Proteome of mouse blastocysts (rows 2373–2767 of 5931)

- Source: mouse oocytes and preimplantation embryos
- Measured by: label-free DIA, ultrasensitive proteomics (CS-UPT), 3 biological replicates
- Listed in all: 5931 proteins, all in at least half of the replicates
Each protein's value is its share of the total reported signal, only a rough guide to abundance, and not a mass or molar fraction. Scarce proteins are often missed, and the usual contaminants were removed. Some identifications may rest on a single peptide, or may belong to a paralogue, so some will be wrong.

2373. Diablo – Diablo IAP-binding mitochondrial protein; 63 ppm
2374. Trappc5 – Trafficking protein particle complex subunit 5; 63 ppm
2375. Slc45a3 – Solute carrier family 45 member 3; 63 ppm
2376. Dip2b – Disco-interacting protein 2 homolog B; 63 ppm
2377. Whamm – WASP homolog-associated protein with actin, membranes and microtubules; 63 ppm
2378. Osgep – tRNA N6-adenosine threonylcarbamoyltransferase; 63 ppm
2379. Etfdh – Electron transfer flavoprotein-ubiquinone oxidoreductase, mitochondrial; 63 ppm
2380. Dcaf1 – DDB1- and CUL4-associated factor 1; 63 ppm
2381. Bach1 – Transcription regulator protein BACH1; 63 ppm
2382. Atp5pf – ATP synthase peripheral stalk subunit F6, mitochondrial; 63 ppm
2383. Arhgef16 – Rho guanine nucleotide exchange factor 16; 63 ppm
2384. Ier3ip1 – Immediate early response 3-interacting protein 1; 63 ppm, detected in 2 of 3
2385. Ppp2r5c – Serine/threonine-protein phosphatase 2A 56 kDa regulatory subunit gamma isoform; 63 ppm
2386. Pcm1 – Pericentriolar material 1 protein; 63 ppm
2387. Aip – AH receptor-interacting protein; 63 ppm
2388. Ctr9 – RNA polymerase-associated protein CTR9 homolog; 63 ppm
2389. Washc4 – WASH complex subunit 4; 63 ppm
2390. Mki67 – Proliferation marker protein Ki-67; 63 ppm
2391. Cgnl1 – Cingulin-like protein 1; 63 ppm
2392. Vps16 – Vacuolar protein sorting-associated protein 16 homolog; 63 ppm
2393. Ccdc12 – Coiled-coil domain-containing protein 12; 63 ppm
2394. Ahsa2 – Activator of 90 kDa heat shock protein ATPase homolog 2; 63 ppm
2395. Naa30 – N-alpha-acetyltransferase 30; 63 ppm
2396. Cdca5 – Sororin; 63 ppm
2397. Pno1 – RNA-binding protein PNO1; 63 ppm
2398. Coq9 – Ubiquinone biosynthesis protein COQ9, mitochondrial; 63 ppm
2399. Agps – Alkyldihydroxyacetonephosphate synthase, peroxisomal; 63 ppm
2400. Oas1c – Inactive 2'-5' oligoadenylate synthetase 1C; 63 ppm
2401. Nop9 – Nucleolar protein 9; 63 ppm
2402. Pam16 – Mitochondrial import inner membrane translocase subunit TIM16; 63 ppm
2403. Yy1 – Transcriptional repressor protein YY1; 63 ppm
2404. Tubb3 – Tubulin beta-3 chain; 63 ppm
2405. Ppp5c – Serine/threonine-protein phosphatase 5; 63 ppm
2406. Snx8 – Sorting nexin-8; 63 ppm
2407. Zc3h14 – Zinc finger CCCH domain-containing protein 14; 63 ppm
2408. Qtrt1 – Queuine tRNA-ribosyltransferase catalytic subunit 1; 63 ppm
2409. Srp54 – Signal recognition particle subunit SRP54; 63 ppm
2410. Pex6 – Peroxisomal ATPase PEX6; 62 ppm
2411. Gatad2a – Transcriptional repressor p66 alpha; 62 ppm
2412. Ubr5 – E3 ubiquitin-protein ligase UBR5; 62 ppm
2413. Myog – Myogenin; 62 ppm
2414. Tle4 – Transducin-like enhancer protein 4; 62 ppm
2415. Usp33 – Ubiquitin carboxyl-terminal hydrolase 33; 62 ppm
2416. Cobll1 – Cordon-bleu protein-like 1; 62 ppm
2417. Smc3 – Structural maintenance of chromosomes protein 3; 62 ppm
2418. Med18 – Mediator of RNA polymerase II transcription subunit 18; 62 ppm
2419. Atp6v1g1 – V-type proton ATPase subunit G 1; 62 ppm
2420. Vps29 – Vacuolar protein sorting-associated protein 29; 62 ppm
2421. Dok1 – Docking protein 1; 62 ppm
2422. Lsm2 – U6 snRNA-associated Sm-like protein LSm2; 62 ppm
2423. Tdg – G/T mismatch-specific thymine DNA glycosylase; 62 ppm
2424. Nol6 – Nucleolar protein 6; 62 ppm
2425. Nynrin – Protein NYNRIN; 62 ppm
2426. Prkrip1 – PRKR-interacting protein 1; 62 ppm
2427. Lima1 – LIM domain and actin-binding protein 1; 62 ppm
2428. Coq7 – NADPH-dependent 3-demethoxyubiquinone 3-hydroxylase, mitochondrial; 62 ppm
2429. Ncoa5 – Nuclear receptor coactivator 5; 62 ppm
2430. Npm3 – Nucleoplasmin-3; 62 ppm
2431. Gorasp2 – Golgi reassembly-stacking protein 2; 62 ppm
2432. Sco2 – Protein SCO2 homolog, mitochondrial; 62 ppm
2433. Kif4 – Chromosome-associated kinesin KIF4; 62 ppm
2434. Pbk – Lymphokine-activated killer T-cell-originated protein kinase; 62 ppm
2435. Abraxas2 – BRISC complex subunit Abraxas 2; 62 ppm
2436. Cdt1 – DNA replication factor Cdt1; 62 ppm
2437. Erg28 – Ergosterol biosynthetic protein 28 homolog; 61 ppm
2438. Ttyh3 – Protein tweety homolog 3; 61 ppm
2439. Pdcd11 – Protein RRP5 homolog; 61 ppm
2440. Prmt9 – Protein arginine N-methyltransferase 9; 61 ppm
2441. Vnn1 – Pantetheinase; 61 ppm
2442. Rbmx – RNA-binding motif protein, X chromosome; 61 ppm
2443. Bnip1 – Vesicle transport protein SEC20; 61 ppm
2444. Ap3s2 – AP-3 complex subunit sigma-2; 61 ppm
2445. Setd3 – Actin-histidine N-methyltransferase; 61 ppm
2446. Rreb1 – Ras-responsive element-binding protein 1; 61 ppm
2447. Aspscr1 – Tether containing UBX domain for GLUT4; 61 ppm
2448. Plcd1 – 1-phosphatidylinositol 4,5-bisphosphate phosphodiesterase delta-1; 61 ppm
2449. Morc3 – MORC family CW-type zinc finger protein 3; 61 ppm
2450. Dhrs7b – Dehydrogenase/reductase SDR family member 7B; 61 ppm
2451. Dcaf8 – DDB1- and CUL4-associated factor 8; 61 ppm
2452. Marcks – Myristoylated alanine-rich C-kinase substrate; 61 ppm
2453. Baz1a – Bromodomain adjacent to zinc finger domain protein 1A; 61 ppm
2454. Itpr2 – Inositol 1,4,5-trisphosphate-gated calcium channel ITPR2; 61 ppm
2455. Fam32a – Protein FAM32A; 61 ppm
2456. Arfgap1 – ADP-ribosylation factor GTPase-activating protein 1; 61 ppm
2457. Rida – 2-iminobutanoate/2-iminopropanoate deaminase; 61 ppm
2458. Znf593 – Zinc finger protein 593; 61 ppm
2459. Rlim – E3 ubiquitin-protein ligase RLIM; 61 ppm
2460. Pdcd6 – Programmed cell death protein 6; 61 ppm
2461. Aarsd1 – Alanyl-tRNA editing protein Aarsd1; 61 ppm
2462. Spout1 – 28S rRNA (uridine-N(3))-methyltransferase; 61 ppm
2463. Tars2 – Threonine--tRNA ligase, mitochondrial; 61 ppm
2464. Timm17b – Mitochondrial import inner membrane translocase subunit Tim17-B; 61 ppm
2465. Aurkb – Aurora kinase B; 61 ppm
2466. Ndufaf4 – NADH dehydrogenase [ubiquinone] 1 alpha subcomplex assembly factor 4; 60 ppm
2467. Kdm1a – Lysine-specific histone demethylase 1A; 60 ppm
2468. Acaa1a – 3-ketoacyl-CoA thiolase A, peroxisomal; 60 ppm
2469. Rpa2 – Replication protein A 32 kDa subunit; 60 ppm
2470. Nt5c – 5'(3')-deoxyribonucleotidase, cytosolic type; 60 ppm
2471. Pum3 – Pumilio homolog 3; 60 ppm
2472. Clic1 – Chloride intracellular channel protein 1; 60 ppm
2473. Ube3a – Ubiquitin-protein ligase E3A; 60 ppm
2474. Cbl – E3 ubiquitin-protein ligase CBL; 60 ppm
2475. Kntc1 – Kinetochore-associated protein 1; 60 ppm
2476. Foxk1 – Forkhead box protein K1; 60 ppm
2477. Scpep1 – Retinoid-inducible serine carboxypeptidase; 60 ppm
2478. Coa7 – Cytochrome c oxidase assembly factor 7; 60 ppm
2479. Sorbs1 – Sorbin and SH3 domain-containing protein 1; 60 ppm
2480. Eny2 – Transcription and mRNA export factor ENY2; 60 ppm
2481. Pkp1 – Plakophilin-1; 60 ppm
2482. Mrpl13 – Large ribosomal subunit protein uL13m; 60 ppm
2483. Atp1a4 – Sodium/potassium-transporting ATPase subunit alpha-4; 60 ppm
2484. Srfbp1 – Serum response factor-binding protein 1; 60 ppm
2485. Mtatp8 – ATP synthase F(0) complex subunit 8; 60 ppm
2486. Slc35f2 – Solute carrier family 35 member F2; 60 ppm
2487. Rpl22l1 – Ribosomal protein eL22-like 1; 60 ppm
2488. Ppih – Peptidyl-prolyl cis-trans isomerase H; 60 ppm
2489. Tex2 – Testis-expressed protein 2; 60 ppm
2490. Elp3 – Elongator complex protein 3; 60 ppm
2491. Exosc6 – Exosome complex component MTR3; 60 ppm
2492. Hspa1b/Hspa1a – Heat shock 70 kDa protein 1B; 60 ppm
2493. Snx4 – Sorting nexin-4; 60 ppm
2494. Wnk2 – Serine/threonine-protein kinase WNK2; 60 ppm
2495. Map2k7 – Dual specificity mitogen-activated protein kinase kinase 7; 60 ppm
2496. Hdac6 – Protein deacetylase HDAC6; 60 ppm
2497. Riox2 – Ribosomal oxygenase 2; 60 ppm
2498. Prrc2a – Protein PRRC2A; 60 ppm
2499. Thoc1 – THO complex subunit 1; 59 ppm
2500. Cnn2 – Calponin-2; 59 ppm
2501. Hibch – 3-hydroxyisobutyryl-CoA hydrolase, mitochondrial; 59 ppm
2502. Armc6 – Armadillo repeat-containing protein 6; 59 ppm
2503. Dlgap5 – Disks large-associated protein 5; 59 ppm
2504. Leo1 – RNA polymerase-associated protein LEO1; 59 ppm
2505. Mettl26 – Methyltransferase-like 26; 59 ppm
2506. Mrpl24 – Large ribosomal subunit protein uL24m; 59 ppm
2507. Atg14 – Beclin 1-associated autophagy-related key regulator; 59 ppm
2508. Mrps12 – Small ribosomal subunit protein uS12m; 59 ppm
2509. Srp68 – Signal recognition particle subunit SRP68; 59 ppm
2510. Cat – Catalase; 59 ppm
2511. Mrpl4 – Large ribosomal subunit protein uL4m; 59 ppm
2512. Emc7 – Endoplasmic reticulum membrane protein complex subunit 7; 59 ppm
2513. Gnas – Guanine nucleotide-binding protein G(s) subunit alpha isoforms short; 59 ppm
2514. Mpp7 – MAGUK p55 subfamily member 7; 59 ppm
2515. Uvrag – UV radiation resistance-associated protein; 59 ppm
2516. Iws1 – Protein IWS1 homolog; 59 ppm
2517. Casp3 – Caspase-3; 59 ppm
2518. Stau1 – Double-stranded RNA-binding protein Staufen homolog 1; 59 ppm
2519. Ppp1r21 – Protein phosphatase 1 regulatory subunit 21; 59 ppm
2520. Mrpl41 – Large ribosomal subunit protein mL41; 59 ppm
2521. Zc3h3 – Zinc finger CCCH domain-containing protein 3; 59 ppm
2522. Cenpe – Centromere-associated protein E; 59 ppm
2523. Arhgap12 – Rho GTPase-activating protein 12; 59 ppm
2524. Ccdc9 – Coiled-coil domain-containing protein 9; 59 ppm
2525. Nup58 – Nucleoporin p58/p45; 59 ppm
2526. Strip1 – Striatin-interacting protein 1; 59 ppm
2527. Rnf114 – E3 ubiquitin-protein ligase RNF114; 59 ppm
2528. Npc1 – NPC intracellular cholesterol transporter 1; 59 ppm
2529. Thoc2 – THO complex subunit 2; 59 ppm
2530. Hgh1 – Protein HGH1 homolog; 59 ppm
2531. Rdh11 – Retinol dehydrogenase 11; 59 ppm
2532. Nol12 – Nucleolar protein 12; 59 ppm
2533. Gnl1 – Guanine nucleotide-binding protein-like 1; 59 ppm
2534. Itsn1 – Intersectin-1; 59 ppm
2535. Senp8 – Sentrin-specific protease 8; 59 ppm
2536. Mcat – Malonyl-CoA-acyl carrier protein transacylase, mitochondrial; 58 ppm
2537. Tsr2 – Pre-rRNA-processing protein TSR2 homolog; 58 ppm
2538. Pwwp3a – PWWP domain-containing DNA repair factor 3A; 58 ppm
2539. Slc7a6os – Probable RNA polymerase II nuclear localization protein SLC7A6OS; 58 ppm
2540. Prpf38b – Pre-mRNA-splicing factor 38B; 58 ppm
2541. Hnrnpul1 – Heterogeneous nuclear ribonucleoprotein U-like protein 1; 58 ppm
2542. Ttc27 – Tetratricopeptide repeat protein 27; 58 ppm
2543. Dnase2 – Deoxyribonuclease-2-alpha; 58 ppm
2544. Serinc5 – Serine incorporator 5; 58 ppm
2545. Irf2bpl – Probable E3 ubiquitin-protein ligase IRF2BPL; 58 ppm
2546. Rab5if – GEL complex subunit OPTI; 58 ppm
2547. Rubcn – Run domain Beclin-1-interacting and cysteine-rich domain-containing protein; 58 ppm
2548. Exosc8 – Exosome complex component RRP43; 58 ppm
2549. Dhx29 – ATP-dependent RNA helicase DHX29; 58 ppm
2550. Cks2 – Cyclin-dependent kinases regulatory subunit 2; 58 ppm
2551. Abr – Active breakpoint cluster region-related protein; 58 ppm
2552. Ovca2 – Esterase OVCA2; 58 ppm
2553. Dync1i2 – Cytoplasmic dynein 1 intermediate chain 2; 58 ppm
2554. Ap3m1 – AP-3 complex subunit mu-1; 58 ppm
2555. Smarcb1 – SWI/SNF-related matrix-associated actin-dependent regulator of chromatin subfamily B member 1; 58 ppm
2556. Rdh10 – Retinol dehydrogenase 10; 58 ppm
2557. Higd1a – HIG1 domain family member 1A, mitochondrial; 58 ppm
2558. Prkaca – cAMP-dependent protein kinase catalytic subunit alpha; 58 ppm
2559. Erlin1 – Erlin-1; 58 ppm
2560. Aven – Cell death regulator Aven; 58 ppm
2561. Rexo4 – RNA exonuclease 4; 58 ppm
2562. Mrps26 – Small ribosomal subunit protein mS26; 57 ppm
2563. Col4a2 – Collagen alpha-2(IV) chain; 57 ppm
2564. Plekha7 – Pleckstrin homology domain-containing family A member 7; 57 ppm
2565. Gosr2 – Golgi SNAP receptor complex member 2; 57 ppm
2566. Igsf8 – Immunoglobulin superfamily member 8; 57 ppm
2567. Ubr3 – E3 ubiquitin-protein ligase UBR3; 57 ppm
2568. Blmh – Bleomycin hydrolase; 57 ppm
2569. Kiaa2013 – Uncharacterized protein KIAA2013; 57 ppm
2570. Itgb5 – Integrin beta-5; 57 ppm
2571. Skt – Sickle tail protein; 57 ppm
2572. Acadvl – Very long-chain specific acyl-CoA dehydrogenase, mitochondrial; 57 ppm
2573. Mms19 – MMS19 nucleotide excision repair protein homolog; 57 ppm
2574. Numb – Protein numb homolog; 57 ppm
2575. Ubac2 – Ubiquitin-associated domain-containing protein 2; 57 ppm
2576. Xpnpep3 – Xaa-Pro aminopeptidase 3; 57 ppm
2577. Atp13a1 – Endoplasmic reticulum transmembrane helix translocase; 57 ppm
2578. Guca1a – Guanylyl cyclase-activating protein 1; 57 ppm
2579. Rmdn1 – Regulator of microtubule dynamics protein 1; 57 ppm
2580. Impa1 – Inositol monophosphatase 1; 57 ppm
2581. Ermp1 – Endoplasmic reticulum metallopeptidase 1; 57 ppm
2582. Tor1aip1 – Torsin-1A-interacting protein 1; 57 ppm
2583. Gnai1 – Guanine nucleotide-binding protein G(i) subunit alpha-1; 57 ppm
2584. Exosc9 – Exosome complex component RRP45; 57 ppm
2585. Cd63 – CD63 antigen; 57 ppm
2586. Tom1 – Target of Myb1 membrane trafficking protein; 57 ppm
2587. Ndufs4 – NADH dehydrogenase [ubiquinone] iron-sulfur protein 4, mitochondrial; 57 ppm
2588. Ntmt1 – N-terminal Xaa-Pro-Lys N-methyltransferase 1; 57 ppm
2589. Psmb7 – Proteasome subunit beta type-7; 57 ppm
2590. Virma – Protein virilizer homolog; 57 ppm
2591. Dnmt3b – DNA (cytosine-5)-methyltransferase 3B; 57 ppm
2592. Seh1l – Nucleoporin SEH1; 57 ppm
2593. Aaas – Aladin; 57 ppm
2594. Kdsr – 3-ketodihydrosphingosine reductase; 57 ppm
2595. Rock2 – Rho-associated protein kinase 2; 57 ppm
2596. Ctsc – Dipeptidyl peptidase 1; 57 ppm
2597. Aplp2 – Amyloid beta precursor like protein 2; 57 ppm
2598. Meaf6 – Chromatin modification-related protein MEAF6; 57 ppm
2599. Sccpdh – Saccharopine dehydrogenase-like oxidoreductase; 57 ppm
2600. Chek1 – Serine/threonine-protein kinase Chk1; 56 ppm
2601. Ppa2 – Inorganic pyrophosphatase 2, mitochondrial; 56 ppm
2602. H1-0 – Histone H1.0; 56 ppm
2603. Ncaph – Condensin complex subunit 2; 56 ppm
2604. Lrrfip2 – Leucine-rich repeat flightless-interacting protein 2; 56 ppm
2605. Praf2 – PRA1 family protein 2; 56 ppm
2606. Wdhd1 – WD repeat and HMG-box DNA-binding protein 1; 56 ppm
2607. Scarb1 – Scavenger receptor class B member 1; 56 ppm
2608. Yeats4 – YEATS domain-containing protein 4; 56 ppm
2609. Txndc9 – Thioredoxin domain-containing protein 9; 56 ppm
2610. Trim25 – E3 ubiquitin/ISG15 ligase TRIM25; 56 ppm
2611. Camk2g – Calcium/calmodulin-dependent protein kinase type II subunit gamma; 56 ppm
2612. Gale – UDP-glucose 4-epimerase; 56 ppm
2613. Pex13 – Peroxisomal membrane protein PEX13; 56 ppm
2614. Lin7c – Protein lin-7 homolog C; 56 ppm
2615. Bccip – BRCA2 and CDKN1A-interacting protein; 56 ppm
2616. Nhsl3 – NHS-like protein 3; 56 ppm
2617. Lclat1 – Lysocardiolipin acyltransferase 1; 56 ppm
2618. Vasp – Vasodilator-stimulated phosphoprotein; 56 ppm
2619. Mrpl57 – Large ribosomal subunit protein mL63; 56 ppm
2620. Slirp – SRA stem-loop-interacting RNA-binding protein, mitochondrial; 56 ppm
2621. Odf2 – Outer dense fiber protein 2; 56 ppm
2622. Tbl2 – Transducin beta-like protein 2; 56 ppm
2623. Arhgap17 – Rho GTPase-activating protein 17; 56 ppm
2624. Cers6 – Ceramide synthase 6; 56 ppm
2625. Rfc5 – Replication factor C subunit 5; 56 ppm
2626. Washc2 – WASH complex subunit 2; 56 ppm
2627. Csnk1e – Casein kinase I isoform epsilon; 56 ppm
2628. Tm9sf4 – Transmembrane 9 superfamily member 4; 56 ppm
2629. Emc1 – ER membrane protein complex subunit 1; 56 ppm
2630. Thoc3 – THO complex subunit 3; 56 ppm
2631. Tspan8 – Tetraspanin-8; 56 ppm
2632. Htra1 – Serine protease HTRA1; 56 ppm
2633. Atn1 – Atrophin-1; 56 ppm
2634. Strn3 – Striatin-3; 56 ppm
2635. Alkbh5 – RNA demethylase ALKBH5; 56 ppm
2636. Mgp – Matrix Gla protein; 55 ppm
2637. Guk1 – Guanylate kinase; 55 ppm
2638. Esf1 – ESF1 homolog; 55 ppm
2639. Snx6 – Sorting nexin-6; 55 ppm
2640. Pds5a – Sister chromatid cohesion protein PDS5 homolog A; 55 ppm
2641. Vcpip1 – Deubiquitinating protein VCPIP1; 55 ppm
2642. Wdr91 – WD repeat-containing protein 91; 55 ppm
2643. Stbd1 – Starch-binding domain-containing protein 1; 55 ppm
2644. Manf – Mesencephalic astrocyte-derived neurotrophic factor; 55 ppm
2645. Cyb5a – Cytochrome b5; 55 ppm
2646. Ctdp1 – RNA polymerase II subunit A C-terminal domain phosphatase; 55 ppm
2647. Ccnt1 – Cyclin-T1; 55 ppm
2648. Strn4 – Striatin-4; 55 ppm
2649. Hdac2 – Histone deacetylase 2; 55 ppm
2650. Camsap1 – Calmodulin-regulated spectrin-associated protein 1; 55 ppm
2651. Wdr37 – WD repeat-containing protein 37; 55 ppm
2652. Nptn – Neuroplastin; 55 ppm
2653. Ccdc90b – Coiled-coil domain-containing protein 90B, mitochondrial; 55 ppm
2654. Rwdd1 – RWD domain-containing protein 1; 55 ppm
2655. Gas6 – Growth arrest-specific protein 6; 55 ppm
2656. Spty2d1 – Protein SPT2 homolog; 55 ppm
2657. Gins3 – DNA replication complex GINS protein PSF3; 55 ppm
2658. Hectd1 – E3 ubiquitin-protein ligase HECTD1; 55 ppm
2659. Mrpl23 – Large ribosomal subunit protein uL23m; 55 ppm
2660. Rfc1 – Replication factor C subunit 1; 55 ppm
2661. Ago3 – Protein argonaute-3; 55 ppm
2662. Anxa11 – Annexin A11; 55 ppm
2663. Mtpap – Poly(A) RNA polymerase, mitochondrial; 55 ppm
2664. Fdps – Farnesyl pyrophosphate synthase; 55 ppm
2665. Commd2 – COMM domain-containing protein 2; 55 ppm
2666. Bud23 – 18S rRNA (guanine-N(7))-methyltransferase; 55 ppm
2667. Fmnl3 – Formin-like protein 3; 55 ppm
2668. Nubp2 – Cytosolic Fe-S cluster assembly factor NUBP2; 55 ppm
2669. Capns1 – Calpain small subunit 1; 55 ppm
2670. Stam2 – Signal transducing adapter molecule 2; 54 ppm
2671. Spg7 – Mitochondrial inner membrane m-AAA protease component paraplegin; 54 ppm
2672. Q3TQI7 – Splicing factor C9orf78 homolog; 54 ppm
2673. Npc2 – NPC intracellular cholesterol transporter 2; 54 ppm
2674. Atp6v0a4 – V-type proton ATPase 116 kDa subunit a 4; 54 ppm
2675. Mettl1 – tRNA (guanine-N(7)-)-methyltransferase; 54 ppm
2676. Luc7l2 – Putative RNA-binding protein Luc7-like 2; 54 ppm
2677. Tbx3 – T-box transcription factor TBX3; 54 ppm
2678. Ccdc86 – Coiled-coil domain-containing protein 86; 54 ppm
2679. Ints9 – Integrator complex subunit 9; 54 ppm
2680. Sptlc1 – Serine palmitoyltransferase 1; 54 ppm
2681. Rpusd4 – Pseudouridylate synthase RPUSD4, mitochondrial; 54 ppm
2682. Jade2 – E3 ubiquitin-protein ligase Jade-2; 54 ppm
2683. Lin28a – Protein lin-28 homolog A; 54 ppm
2684. Riok3 – Serine/threonine-protein kinase RIO3; 54 ppm
2685. Mdc1 – Mediator of DNA damage checkpoint protein 1; 54 ppm
2686. Swap70 – Switch-associated protein 70; 54 ppm
2687. Mrps24 – Small ribosomal subunit protein uS3m; 54 ppm
2688. Mapk9 – Mitogen-activated protein kinase 9; 54 ppm
2689. Lin54 – Protein lin-54 homolog; 54 ppm
2690. Cpt1a – Carnitine O-palmitoyltransferase 1, liver isoform; 54 ppm
2691. Slc5a6 – Sodium-dependent multivitamin transporter; 54 ppm
2692. Nudt14 – Uridine diphosphate glucose pyrophosphatase NUDT14; 54 ppm
2693. Mindy1 – Ubiquitin carboxyl-terminal hydrolase MINDY-1; 54 ppm
2694. Vwa8 – von Willebrand factor A domain-containing protein 8; 54 ppm
2695. Hras – GTPase HRas; 54 ppm
2696. Gcsh – Glycine cleavage system H protein, mitochondrial; 54 ppm
2697. Sdc4 – Syndecan-4; 54 ppm
2698. Spint1 – Kunitz-type protease inhibitor 1; 54 ppm
2699. Ahcyl2 – Putative adenosylhomocysteinase 3; 54 ppm
2700. Pex26 – Peroxisome assembly protein 26; 54 ppm
2701. Cebpz – CCAAT/enhancer-binding protein zeta; 53 ppm
2702. Ethe1 – Persulfide dioxygenase ETHE1, mitochondrial; 53 ppm
2703. Napg – Gamma-soluble NSF attachment protein; 53 ppm
2704. Trappc13 – Trafficking protein particle complex subunit 13; 53 ppm
2705. Nmral1 – NmrA-like family domain-containing protein 1; 53 ppm
2706. Glipr2 – Golgi-associated plant pathogenesis-related protein 1; 53 ppm
2707. Lhfpl2 – LHFPL tetraspan subfamily member 2 protein; 53 ppm
2708. Nfu1 – NFU1 iron-sulfur cluster scaffold homolog, mitochondrial; 53 ppm
2709. Akt1 – RAC-alpha serine/threonine-protein kinase; 53 ppm
2710. Eral1 – GTPase Era, mitochondrial; 53 ppm
2711. Snx15 – Sorting nexin-15; 53 ppm
2712. Dclk2 – Serine/threonine-protein kinase DCLK2; 53 ppm
2713. Fam98b – Protein FAM98B; 53 ppm
2714. Ndufs7 – NADH dehydrogenase [ubiquinone] iron-sulfur protein 7, mitochondrial; 53 ppm
2715. Fnbp4 – Formin-binding protein 4; 53 ppm
2716. Cdc6 – Cell division control protein 6 homolog; 53 ppm
2717. Coro7 – Coronin-7; 53 ppm
2718. Reep1 – Receptor expression-enhancing protein 1; 53 ppm
2719. Cryz – Quinone oxidoreductase; 53 ppm
2720. Ostf1 – Osteoclast-stimulating factor 1; 53 ppm
2721. Atl1 – Atlastin-1; 53 ppm
2722. Usp8 – Ubiquitin carboxyl-terminal hydrolase 8; 53 ppm
2723. Bcas3 – BCAS3 microtubule associated cell migration factor; 53 ppm
2724. Rnf123 – E3 ubiquitin-protein ligase RNF123; 52 ppm
2725. Suclg2 – Succinate--CoA ligase [GDP-forming] subunit beta, mitochondrial; 52 ppm
2726. Rnh1 – Ribonuclease inhibitor; 52 ppm
2727. Atp5mk – ATP synthase F(0) complex subunit k, mitochondrial; 52 ppm
2728. Top3b – DNA topoisomerase 3-beta-1; 52 ppm
2729. Isca1 – Iron-sulfur cluster assembly 1 homolog, mitochondrial; 52 ppm
2730. Bspry – B box and SPRY domain-containing protein; 52 ppm
2731. Wdr81 – WD repeat-containing protein 81; 52 ppm
2732. Cog3 – Conserved oligomeric Golgi complex subunit 3; 52 ppm
2733. Cirbp – Cold-inducible RNA-binding protein; 52 ppm
2734. Chd1 – Chromodomain-helicase-DNA-binding protein 1; 52 ppm
2735. Wapl – Wings apart-like protein homolog; 52 ppm
2736. Rras2 – Ras-related protein R-Ras2; 52 ppm
2737. Wdr76 – WD repeat-containing protein 76; 52 ppm
2738. Agpat2 – 1-acyl-sn-glycerol-3-phosphate acyltransferase beta; 52 ppm
2739. Flad1 – FAD synthase; 52 ppm
2740. Mipep – Mitochondrial intermediate peptidase; 52 ppm
2741. Chrac1 – Chromatin accessibility complex protein 1; 52 ppm
2742. Pygb – Glycogen phosphorylase, brain form; 52 ppm
2743. Flot1 – Flotillin-1; 52 ppm
2744. Mphosph8 – M-phase phosphoprotein 8; 52 ppm
2745. Alad – Delta-aminolevulinic acid dehydratase; 52 ppm
2746. Bacc1 – BPTF-associated chromatin complex component 1; 52 ppm
2747. Sbno1 – Protein strawberry notch homolog 1; 52 ppm
2748. Men1 – Menin; 52 ppm
2749. Galnt2 – Polypeptide N-acetylgalactosaminyltransferase 2; 52 ppm
2750. Dnajc3 – DnaJ homolog subfamily C member 3; 52 ppm
2751. Ppfibp2 – Liprin-beta-2; 52 ppm
2752. Ppp4r2 – Serine/threonine-protein phosphatase 4 regulatory subunit 2; 52 ppm
2753. Ccz1 – Vacuolar fusion protein CCZ1 homolog; 52 ppm
2754. Larp7 – La-related protein 7; 52 ppm
2755. Rab33b – Ras-related protein Rab-33B; 52 ppm
2756. Alpl – Alkaline phosphatase, tissue-nonspecific isozyme; 52 ppm
2757. Tdh – L-threonine 3-dehydrogenase, mitochondrial; 52 ppm
2758. Saraf – Store-operated calcium entry-associated regulatory factor; 52 ppm
2759. Kif18b – Kinesin-like protein KIF18B; 52 ppm
2760. Naa11 – N-alpha-acetyltransferase 11; 52 ppm
2761. Utp25 – U3 small nucleolar RNA-associated protein 25 homolog; 52 ppm
2762. Zc3hav1 – Zinc finger CCCH-type antiviral protein 1; 52 ppm
2763. Tk2 – Thymidine kinase 2, mitochondrial; 51 ppm
2764. Hip1r – Huntingtin-interacting protein 1-related protein; 51 ppm
2765. Sec11a – Signal peptidase complex catalytic subunit SEC11A; 51 ppm
2766. Dnajb6 – DnaJ homolog subfamily B member 6; 51 ppm
2767. Ndufa6 – NADH dehydrogenase [ubiquinone] 1 alpha subcomplex subunit 6; 51 ppm